yedD Uncharacterized lipoprotein YedD in Escherichia coli [P31063]

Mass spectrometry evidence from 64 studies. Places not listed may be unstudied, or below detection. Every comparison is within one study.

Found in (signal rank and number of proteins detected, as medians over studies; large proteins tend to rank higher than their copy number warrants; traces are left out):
- adhered cells [#480 of 1000 (1 study)]
- cultured cells [#650 of 1700 (52 studies, middle half 540 to 860)]
- cultured cells (Escherichia coli with Escherichia virus T7) [#940 of 2700 (1 study)]
- cultured cells (Escherichia coli with Escherichia phage hildybeyeler) [#970 of 2400 (1 study)]
- biofilm [#1100 of 2100 (2 studies, 600 to 1700)]

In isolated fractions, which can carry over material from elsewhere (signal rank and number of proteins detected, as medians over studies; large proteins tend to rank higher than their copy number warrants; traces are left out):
- cultured cells, outer membrane [#20 of 400 (1 study)]
- cultured cells, membrane vesicles, gradient fraction 8 [#150 of 2000 (1 study)]
- cultured cells, outer membrane vesicles [#51 of 210 (1 study)]
- cultured cells, insoluble fraction [#170 of 2000 (2 studies, 160 to 170)]
- cultured cells, membrane vesicles [#150 of 1500 (1 study)]
- cultured cells, membrane vesicles, gradient fraction 10 [#130 of 1100 (1 study)]
- cultured cells, Tris/Triton X-100-soluble fraction [#120 of 820 (1 study)]
- cultured cells, membranes [#210 of 1600 (2 studies, 140 to 280)]
- cultured cells, membrane vesicles, gradient fraction 11 [#240 of 1900 (1 study)]
- cultured cells, membrane vesicles, gradient fraction 7 [#250 of 2000 (1 study)]
- cultured cells, Tris/SDS-soluble fraction [#160 of 650 (1 study)]
- cultured cells, membrane vesicles, gradient fraction 6 [#320 of 2000 (1 study)]
- cultured cells, membrane vesicles, gradient fraction 5 [#470 of 2000 (1 study)]

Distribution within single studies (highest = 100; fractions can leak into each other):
- fractions of cultured cells: membrane vesicles, gradient fraction 8 100, membrane vesicles 82, membrane vesicles, gradient fraction 10 69, membrane vesicles, gradient fraction 7 64, down to membrane vesicles, gradient fraction 3 10
- fractions of cultured cells: Tris/Triton X-100-soluble fraction 100, Tris/SDS-soluble fraction 52

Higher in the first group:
- engineered formatotrophic Escherichia coli K4 strains carrying the mevalonate pathway plasmid; evolved K4Me1 vs K4e parental strain, during mevalonate production: 1.8x (n=4)
- engineered formatotrophic Escherichia coli K4 strains; K4M* strain vs K4e parental strain: 1.8x (n=3)
- engineered formatotrophic Escherichia coli K4 strains; evolved K4Me1 vs K4e parental strain: 1.9x (n=3)
- engineered formatotrophic Escherichia coli K4 strains; evolved K4Me2 vs K4e parental strain: 1.6x (n=3)

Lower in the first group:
- Escherichia coli W3110 Δrha cells carrying a rhamnose-inducible expression vector, grown in LB; periplasmic hGH production (Hbp signal peptide) vs empty vector: 2.2x (n=3)
- soluble fraction of E. coli delta metC cells grown in minimal medium to stationary phase; Resc4 expression vs natural metC expression: 3.2x (n=3)

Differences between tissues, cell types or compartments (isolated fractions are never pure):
- Escherichia coli K-12 MG1655 cells grown in LB to early stationary phase; Tris/Triton X-100-soluble fraction vs Tris-soluble fraction: quantified only in Triton-soluble (n=3)
- Escherichia coli K-12 MG1655 cells grown in LB to early stationary phase; Tris/SDS-soluble fraction vs Tris-soluble fraction: quantified only in SDS-soluble (n=3)
- Escherichia coli cultured cells; outer membrane vesicles vs parent whole bacteria: quantified only in OMVs (n=3)